# usp-50, Ubiquitin Specific Protease in Caenorhabditis elegans

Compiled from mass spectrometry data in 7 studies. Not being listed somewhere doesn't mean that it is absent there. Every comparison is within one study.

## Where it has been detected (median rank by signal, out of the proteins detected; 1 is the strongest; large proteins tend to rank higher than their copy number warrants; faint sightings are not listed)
young adult; #2300 of 5200 (2 studies, 1300 to 3300)
whole animal; #2800 of 5000 (3 studies, 2600 to 3700)
whole organism; #3600 of 5300 (1 study)

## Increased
tif-1A RNAi vs control RNAi at adult day 12 — whole adult Caenorhabditis elegans worms fed E. coli HT115 — 1.6x (n=5)
adult day 12 vs adult day 2, both control RNAi — whole adult Caenorhabditis elegans worms fed E. coli HT115 — 1.7x (n=5)

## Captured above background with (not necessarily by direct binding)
UFD-3 TurboID pull-down vs no TurboID control — streptavidin pull-downs from Caenorhabditis elegans worms — 4x (n=3)